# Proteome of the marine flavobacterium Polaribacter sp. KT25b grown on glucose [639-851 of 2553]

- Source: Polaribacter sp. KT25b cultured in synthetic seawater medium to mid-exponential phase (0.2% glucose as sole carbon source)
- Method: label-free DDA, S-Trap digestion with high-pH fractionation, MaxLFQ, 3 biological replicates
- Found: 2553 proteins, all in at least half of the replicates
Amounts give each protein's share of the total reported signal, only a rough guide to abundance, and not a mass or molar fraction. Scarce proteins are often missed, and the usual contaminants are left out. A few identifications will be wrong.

| gene | name | amount (%) | found in |
| --- | --- | --- | --- |
| SAMN05216503_2857 | WD40-like Beta Propeller Repeat | 0.024 | 3/3 |
| SAMN05216503_1058 | Two-component system, chemotaxis family, CheB/CheR fusion protein | 0.024 | 3/3 |
| SAMN05216503_1861 | Predicted lipoprotein | 0.024 | 3/3 |
| SAMN05216503_1361 | Imidazolonepropionase | 0.024 | 3/3 |
| SAMN05216503_3514 | PAS/PAC sensor signal transduction histidine kinase | 0.024 | 3/3 |
| SAMN05216503_0290 | Fe-S cluster biogenesis protein NfuA, 4Fe-4S-binding domain | 0.024 | 3/3 |
| SAMN05216503_3262 | NADP-dependent 3-hydroxy acid dehydrogenase YdfG | 0.024 | 3/3 |
| SAMN05216503_0826 | Sucrose-6F-phosphate phosphohydrolase | 0.024 | 3/3 |
| SAMN05216503_2006 | Fic family protein | 0.023 | 3/3 |
| SAMN05216503_1771 | Arginine decarboxylase | 0.023 | 3/3 |
| SAMN05216503_0714 | Glutamine cyclotransferase | 0.023 | 3/3 |
| SAMN05216503_1082 | Uncharacterized protein | 0.023 | 3/3 |
| mnmG | tRNA uridine 5-carboxymethylaminomethyl modification enzyme MnmG | 0.023 | 3/3 |
| SAMN05216503_2515 | UDP-N-acetyl-2-amino-2-deoxyglucuronate dehydrogenase | 0.023 | 3/3 |
| ychF | Ribosome-binding ATPase YchF | 0.023 | 3/3 |
| SAMN05216503_1593 | Uncharacterized protein | 0.023 | 3/3 |
| SAMN05216503_2157 | CBS domain-containing protein | 0.023 | 3/3 |
| SAMN05216503_3398 | CubicO group peptidase, beta-lactamase class C family | 0.023 | 3/3 |
| SAMN05216503_0164 | TatD DNase family protein | 0.023 | 3/3 |
| SAMN05216503_0115 | Acetyltransferase (GNAT) family protein | 0.023 | 3/3 |
| murF | UDP-N-acetylmuramoyl-tripeptide--D-alanyl-D-alanine ligase | 0.023 | 3/3 |
| SAMN05216503_0288 | Probable protein-translocating porin PorT | 0.023 | 3/3 |
| SAMN05216503_0134 | 2-isopropylmalate synthase | 0.023 | 3/3 |
| SAMN05216503_3451 | Lipocalin-like domain-containing protein | 0.023 | 3/3 |
| SAMN05216503_3153 | TIGR00255 family protein | 0.023 | 3/3 |
| SAMN05216503_2183 | Predicted dehydrogenase | 0.023 | 3/3 |
| SAMN05216503_3162 | LruC domain-containing protein | 0.023 | 3/3 |
| SAMN05216503_0660 | 23S rRNA (Guanosine2251-2'-O)-methyltransferase | 0.023 | 3/3 |
| SAMN05216503_1119 | Peptidase family M1 | 0.023 | 3/3 |
| rpsP | 30S ribosomal protein S16 | 0.023 | 3/3 |
| SAMN05216503_0352 | Glycosyl hydrolases family 2, TIM barrel domain | 0.023 | 3/3 |
| SAMN05216503_1257 | Peptidase family M48 | 0.022 | 3/3 |
| SAMN05216503_2778 | Malonyl CoA-acyl carrier protein transacylase | 0.022 | 3/3 |
| SAMN05216503_3164 | Glycosyltransferase, catalytic subunit of cellulose synthase and poly-beta-1,6-N-acetylglucosamine synthase | 0.022 | 3/3 |
| SAMN05216503_2875 | Iron (Metal) dependent repressor, DtxR family | 0.022 | 3/3 |
| SAMN05216503_1617 | Non-specific serine/threonine protein kinase | 0.022 | 3/3 |
| SAMN05216503_2962 | Hemoglobin/transferrin/lactoferrin receptor protein | 0.022 | 3/3 |
| SAMN05216503_3151 | Uracil phosphoribosyltransferase | 0.022 | 3/3 |
| SAMN05216503_0173 | Thiol-disulfide isomerase or thioredoxin | 0.022 | 3/3 |
| SAMN05216503_2790 | Purine nucleoside phosphorylase | 0.022 | 3/3 |
| SAMN05216503_2955 | RND family efflux transporter, MFP subunit | 0.022 | 3/3 |
| SAMN05216503_1883 | Cytochrome c oxidase accessory protein FixG | 0.022 | 3/3 |
| SAMN05216503_1364 | Replicative DNA helicase | 0.022 | 3/3 |
| SAMN05216503_3450 | Outer membrane protein OmpA | 0.022 | 3/3 |
| SAMN05216503_1045 | Uncharacterized protein | 0.022 | 3/3 |
| SAMN05216503_0856 | ABC-2 type transport system permease protein | 0.022 | 3/3 |
| SAMN05216503_0657 | Uncharacterized protein | 0.022 | 3/3 |
| SAMN05216503_1298 | Cystathionine beta-lyase | 0.022 | 3/3 |
| SAMN05216503_0913 | Acetyl-CoA carboxylase, carboxyltransferase component | 0.022 | 3/3 |
| SAMN05216503_3324 | Aldose 1-epimerase | 0.022 | 3/3 |
| SAMN05216503_0628 | Lysine--2-oxoglutarate reductase | 0.022 | 3/3 |
| SAMN05216503_1181 | L-threonine aldolase | 0.022 | 3/3 |
| SAMN05216503_2373 | Acyl-CoA dehydrogenase | 0.022 | 3/3 |
| SAMN05216503_0461 | DNA polymerase III subunit alpha | 0.022 | 3/3 |
| SAMN05216503_3175 | Response regulator receiver domain-containing protein | 0.022 | 3/3 |
| SAMN05216503_1701 | S1 motif domain-containing protein | 0.022 | 3/3 |
| SAMN05216503_1700 | Acetyltransferase (GNAT) family protein | 0.022 | 3/3 |
| SAMN05216503_0369 | Precorrin-2 dehydrogenase | 0.022 | 3/3 |
| ftsY | Signal recognition particle receptor FtsY | 0.022 | 3/3 |
| SAMN05216503_3470 | (S)-ureidoglycine aminohydrolase | 0.021 | 3/3 |
| SAMN05216503_3338 | Regulator of protease activity HflC, stomatin/prohibitin superfamily | 0.021 | 3/3 |
| SAMN05216503_1456 | Superfamily II DNA and RNA helicase | 0.021 | 3/3 |
| SAMN05216503_0167 | Uncharacterized protein | 0.021 | 3/3 |
| SAMN05216503_1731 | DUF3857 domain-containing protein | 0.021 | 3/3 |
| SAMN05216503_0561 | Glycogen recognition site of AMP-activated protein kinase | 0.021 | 3/3 |
| SAMN05216503_2736 | Por secretion system C-terminal sorting domain-containing protein | 0.021 | 3/3 |
| SAMN05216503_2851 | Uncharacterized protein | 0.021 | 3/3 |
| hisA | 1-(5-phosphoribosyl)-5-[(5-phosphoribosylamino)methylideneamino] imidazole-4-carboxamide isomerase | 0.021 | 3/3 |
| SAMN05216503_1164 | Corrinoid adenosyltransferase | 0.021 | 3/3 |
| SAMN05216503_0393 | Prephenate dehydrogenase | 0.021 | 3/3 |
| SAMN05216503_3431 | GLPGLI family protein | 0.021 | 3/3 |
| SAMN05216503_1770 | Agmatinase | 0.021 | 3/3 |
| SAMN05216503_3208 | Starch synthase | 0.021 | 3/3 |
| SAMN05216503_2503 | Transferase hexapeptide (Six repeat-containing protein) | 0.021 | 3/3 |
| SAMN05216503_0205 | Glycosyl hydrolase family 26 | 0.021 | 3/3 |
| SAMN05216503_3201 | Outer membrane transport energization protein TonB | 0.021 | 3/3 |
| hisC | Histidinol-phosphate aminotransferase | 0.021 | 3/3 |
| SAMN05216503_3057 | Cytochrome c oxidase subunit 2 | 0.021 | 3/3 |
| SAMN05216503_1871 | TonB-linked outer membrane protein, SusC/RagA family | 0.021 | 3/3 |
| SAMN05216503_2175 | Ribosomal-protein-alanine N-acetyltransferase | 0.021 | 3/3 |
| fmt | Methionyl-tRNA formyltransferase | 0.021 | 3/3 |
| SAMN05216503_0642 | Uncharacterized protein | 0.021 | 3/3 |
| SAMN05216503_3180 | Two component transcriptional regulator, LytTR family | 0.021 | 3/3 |
| SAMN05216503_1787 | CarboxypepD_reg-like domain-containing protein | 0.021 | 3/3 |
| SAMN05216503_2496 | Glycosyltransferase involved in cell wall bisynthesis | 0.021 | 3/3 |
| SAMN05216503_1952 | DNA-binding protein HU-beta | 0.021 | 3/3 |
| SAMN05216503_1437 | Uncharacterized conserved protein, Alpha-E superfamily | 0.021 | 3/3 |
| SAMN05216503_0827 | Mannosylfructose-phosphate synthase | 0.021 | 3/3 |
| SAMN05216503_2323 | TPR_REGION domain-containing protein | 0.021 | 3/3 |
| dnaX | DNA polymerase III subunit gamma/tau | 0.021 | 3/3 |
| SAMN05216503_2192 | Uncharacterized protein | 0.021 | 3/3 |
| SAMN05216503_0882 | Hydroxymethylbilane synthase | 0.021 | 3/3 |
| SAMN05216503_2565 | Glutamine synthetase | 0.021 | 3/3 |
| SAMN05216503_1719 | Uncharacterized protein | 0.021 | 3/3 |
| SAMN05216503_3158 | 6-carboxy-5,6,7,8-tetrahydropterin synthase | 0.02 | 3/3 |
| SAMN05216503_2310 | Putative sigma-54 modulation protein | 0.02 | 3/3 |
| SAMN05216503_2661 | Carboxyl-terminal processing protease | 0.02 | 3/3 |
| SAMN05216503_3289 | Serine aminopeptidase, S33 | 0.02 | 3/3 |
| ldh | L-lactate dehydrogenase | 0.02 | 3/3 |
| SAMN05216503_2842 | Periplasmic chaperone for outer membrane proteins Skp | 0.02 | 3/3 |
| SAMN05216503_3196 | 2-deoxy-D-ribose 5-phosphate aldolase | 0.02 | 3/3 |
| SAMN05216503_2333 | Chromosome partitioning protein | 0.02 | 3/3 |
| SAMN05216503_1015 | HDIG domain-containing protein | 0.02 | 3/3 |
| SAMN05216503_2668 | Dipeptidyl aminopeptidase/acylaminoacyl peptidase | 0.02 | 3/3 |
| SAMN05216503_1173 | tRNA(Arg) A34 adenosine deaminase TadA | 0.02 | 3/3 |
| SAMN05216503_1571 | MFS transporter, DHA1 family, bicyclomycin/chloramphenicol resistance protein | 0.02 | 2/3 |
| SAMN05216503_0556 | Electron transfer flavoprotein beta subunit | 0.02 | 3/3 |
| accD | Acetyl-coenzyme A carboxylase carboxyl transferase subunit beta | 0.02 | 3/3 |
| SAMN05216503_1233 | Uncharacterized protein | 0.02 | 3/3 |
| SAMN05216503_2404 | Alpha-L-fucosidase | 0.02 | 2/3 |
| SAMN05216503_0655 | Uncharacterized protein | 0.02 | 3/3 |
| SAMN05216503_3125 | Histidine kinase | 0.02 | 3/3 |
| SAMN05216503_3468 | Oxygen tolerance | 0.02 | 3/3 |
| SAMN05216503_2053 | 6-phosphofructokinase 2 | 0.02 | 3/3 |
| SAMN05216503_1915 | 2-dehydro-3-deoxygluconokinase | 0.02 | 3/3 |
| SAMN05216503_1496 | Ricin-type beta-trefoil lectin domain-containing protein | 0.02 | 3/3 |
| SAMN05216503_3251 | Protein involved in gliding motility SprE | 0.02 | 3/3 |
| lpxK | Tetraacyldisaccharide 4'-kinase | 0.02 | 3/3 |
| SAMN05216503_1908 | 2-iminobutanoate/2-iminopropanoate deaminase | 0.02 | 3/3 |
| gmk | Guanylate kinase | 0.019 | 3/3 |
| SAMN05216503_1671 | Uncharacterized protein | 0.019 | 3/3 |
| SAMN05216503_1355 | GTP pyrophosphokinase | 0.019 | 3/3 |
| SAMN05216503_1567 | MoxR-like ATPase | 0.019 | 3/3 |
| SAMN05216503_0656 | Uncharacterized protein | 0.019 | 3/3 |
| SAMN05216503_1710 | Putative quinone oxidoreductase, YhdH/YhfP family | 0.019 | 3/3 |
| SAMN05216503_0781 | Pseudouridine synthase | 0.019 | 3/3 |
| SAMN05216503_1773 | Bacillithiol system protein YtxJ | 0.019 | 3/3 |
| SAMN05216503_1894 | Putative peptidoglycan binding domain-containing protein | 0.019 | 3/3 |
| SAMN05216503_2507 | Coenzyme F420-reducing hydrogenase, beta subunit | 0.019 | 3/3 |
| SAMN05216503_0891 | Dihydrolipoamide acetyltransferase component of pyruvate dehydrogenase complex | 0.019 | 3/3 |
| SAMN05216503_1524 | Peroxiredoxin | 0.019 | 3/3 |
| SAMN05216503_0112 | Amidophosphoribosyltransferase | 0.019 | 3/3 |
| SAMN05216503_0421 | CBS domain-containing protein | 0.019 | 3/3 |
| SAMN05216503_2039 | Uncharacterized protein | 0.019 | 3/3 |
| groS | 10 kDa chaperonin | 0.019 | 3/3 |
| SAMN05216503_0606 | Anthranilate synthase component 1 | 0.019 | 3/3 |
| SAMN05216503_2976 | Penicillin-insensitive transglycosylase | 0.019 | 3/3 |
| SAMN05216503_2517 | UDP-N-acetyl-D-galactosamine dehydrogenase | 0.019 | 3/3 |
| SAMN05216503_0310 | Lipopolysaccharide-assembly | 0.019 | 3/3 |
| SAMN05216503_3119 | Transcriptional regulator, AraC family | 0.019 | 3/3 |
| rsmG | Ribosomal RNA small subunit methyltransferase G | 0.019 | 3/3 |
| SAMN05216503_3060 | Quinol:cytochrome c oxidoreductase membrane protein | 0.019 | 3/3 |
| SAMN05216503_1131 | Tetratricopeptide repeat-containing protein | 0.018 | 3/3 |
| SAMN05216503_2580 | PepX_C domain-containing protein | 0.018 | 3/3 |
| SAMN05216503_1532 | Fructokinase | 0.018 | 3/3 |
| ligA | DNA ligase | 0.018 | 3/3 |
| SAMN05216503_2357 | DNA polymerase-3 subunit epsilon | 0.018 | 3/3 |
| SAMN05216503_0861 | Uncharacterized protein | 0.018 | 3/3 |
| SAMN05216503_2358 | Polyphosphate:nucleotide phosphotransferase, PPK2 family | 0.018 | 3/3 |
| SAMN05216503_1138 | Peptidylprolyl isomerase | 0.018 | 3/3 |
| thyA | Thymidylate synthase | 0.018 | 3/3 |
| SAMN05216503_2816 | Transcriptional regulator, LacI family | 0.018 | 3/3 |
| SAMN05216503_2354 | Beta-glucosidase | 0.018 | 3/3 |
| SAMN05216503_0899 | Uncharacterized conserved protein, LabA/DUF88 family | 0.018 | 3/3 |
| SAMN05216503_0971 | Uncharacterized protein | 0.018 | 3/3 |
| SAMN05216503_0208 | Leucine rich repeat-containing protein | 0.018 | 3/3 |
| purU | Formyltetrahydrofolate deformylase | 0.018 | 3/3 |
| ftsZ | Cell division protein FtsZ | 0.018 | 3/3 |
| SAMN05216503_0620 | Zn-dependent amino-or carboxypeptidase, M28 family | 0.018 | 3/3 |
| glsA | Glutaminase | 0.018 | 3/3 |
| SAMN05216503_1395 | Cold-shock DNA-binding protein family | 0.018 | 3/3 |
| SAMN05216503_3001 | 7,8-dihydroneopterin aldolase | 0.018 | 3/3 |
| SAMN05216503_2210 | Glucose-1-phosphate adenylyltransferase | 0.018 | 3/3 |
| SAMN05216503_2587 | Orotidine-5'-phosphate decarboxylase | 0.018 | 3/3 |
| SAMN05216503_2475 | Cytochrome c-type biogenesis protein CcsB | 0.018 | 3/3 |
| SAMN05216503_1648 | 23S rRNA m(5)U-1939 methyltransferase | 0.018 | 3/3 |
| SAMN05216503_0661 | Uncharacterized protein | 0.018 | 3/3 |
| SAMN05216503_1726 | Acyl-CoA reductase (LuxC) | 0.018 | 3/3 |
| SAMN05216503_1017 | Pyruvate carboxylase | 0.017 | 3/3 |
| SAMN05216503_1886 | Cytochrome c oxidase cbb3-type subunit I/II | 0.017 | 3/3 |
| SAMN05216503_2960 | Acyl-CoA thioesterase-2 | 0.017 | 3/3 |
| SAMN05216503_2114 | Zinc carboxypeptidase | 0.017 | 3/3 |
| SAMN05216503_1046 | Selenocysteine lyase/Cysteine desulfurase | 0.017 | 3/3 |
| SAMN05216503_1223 | Regulator of protease activity HflC, stomatin/prohibitin superfamily | 0.017 | 3/3 |
| SAMN05216503_3527 | Signal transduction histidine kinase | 0.017 | 3/3 |
| SAMN05216503_3513 | cAMP-binding domain of CRP or a regulatory subunit of cAMP-dependent protein kinases | 0.017 | 3/3 |
| SAMN05216503_2226 | Uncharacterized protein | 0.017 | 3/3 |
| SAMN05216503_1769 | Homospermidine synthase (Spermidine-specific) | 0.017 | 3/3 |
| SAMN05216503_1627 | NADP-dependent alcohol dehydrogenase | 0.017 | 3/3 |
| SAMN05216503_2072 | Uncharacterized protein | 0.017 | 3/3 |
| SAMN05216503_3339 | Uncharacterized protein | 0.017 | 3/3 |
| mnmA | tRNA-specific 2-thiouridylase MnmA | 0.017 | 3/3 |
| SAMN05216503_2606 | Uncharacterized membrane protein YphA, DoxX/SURF4 family | 0.017 | 3/3 |
| SAMN05216503_1247 | Mannose-6-phosphate isomerase, cupin superfamily | 0.017 | 3/3 |
| SAMN05216503_2906 | 3-deoxy-D-manno-octulosonate 8-phosphate phosphatase (KDO 8-P phosphatase) | 0.017 | 3/3 |
| SAMN05216503_1147 | Alcohol dehydrogenase | 0.017 | 3/3 |
| def | Peptide deformylase | 0.017 | 3/3 |
| SAMN05216503_0859 | Shikimate dehydrogenase | 0.017 | 3/3 |
| SAMN05216503_2189 | Uncharacterized protein | 0.017 | 3/3 |
| SAMN05216503_1850 | Uncharacterized protein | 0.017 | 3/3 |
| SAMN05216503_1135 | Phosphoesterase RecJ domain-containing protein | 0.017 | 3/3 |
| SAMN05216503_1339 | Protein-glutamate O-methyltransferase | 0.017 | 3/3 |
| rplW | 50S ribosomal protein L23 | 0.017 | 3/3 |
| SAMN05216503_3103 | Phosphate-selective porin O and P | 0.017 | 3/3 |
| SAMN05216503_1794 | UDP-3-O-[3-hydroxymyristoyl] glucosamine N-acyltransferase | 0.017 | 3/3 |
| SAMN05216503_3469 | TPR repeat-containing protein | 0.017 | 3/3 |
| SAMN05216503_2366 | DNA-binding transcriptional response regulator, NtrC family, contains REC, AAA-type ATPase, and a Fis-type DNA-binding domains | 0.017 | 3/3 |
| SAMN05216503_1728 | D-3-phosphoglycerate dehydrogenase | 0.017 | 3/3 |
| SAMN05216503_3079 | Single-stranded DNA-binding protein | 0.017 | 3/3 |
| SAMN05216503_1385 | ATP-dependent RNA helicase DeaD | 0.016 | 3/3 |
| SAMN05216503_1734 | Outer membrane receptor proteins, mostly Fe transport | 0.016 | 3/3 |
| SAMN05216503_3061 | Quinol:cytochrome c oxidoreductase quinone-binding subunit 1 | 0.016 | 3/3 |
| SAMN05216503_3252 | Polymer-forming protein | 0.016 | 3/3 |
| SAMN05216503_2954 | Multidrug efflux pump subunit AcrB | 0.016 | 3/3 |
| SAMN05216503_3480 | Ca-activated chloride channel family protein | 0.016 | 3/3 |
| SAMN05216503_2371 | 3-hydroxyacyl-CoA dehydrogenase | 0.016 | 3/3 |
| obg |  | 0.016 | 3/3 |
| SAMN05216503_2051 | Phosphoglycolate phosphatase | 0.016 | 3/3 |
| SAMN05216503_2581 | X-prolyl-dipeptidyl aminopeptidase | 0.016 | 3/3 |
| rpsS | 30S ribosomal protein S19 | 0.016 | 3/3 |
| SAMN05216503_2721 | Flotillin | 0.016 | 3/3 |
| SAMN05216503_1642 | Uncharacterized protein involved in outer membrane biogenesis | 0.016 | 3/3 |
| SAMN05216503_0932 | NAD(P)H-dependent FMN reductase | 0.016 | 3/3 |